== Sus scrofa TSGA10, Testis specific 10 ==

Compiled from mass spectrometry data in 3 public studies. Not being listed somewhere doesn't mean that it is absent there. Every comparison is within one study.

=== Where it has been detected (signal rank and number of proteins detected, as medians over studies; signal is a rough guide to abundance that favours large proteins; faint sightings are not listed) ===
* pancreatic ductal organoids; rank 160 of 8300 (1 study)
* sperm; rank 120 of 1800 (1 study)
* sperm; rank 120 of 1700 (1 study)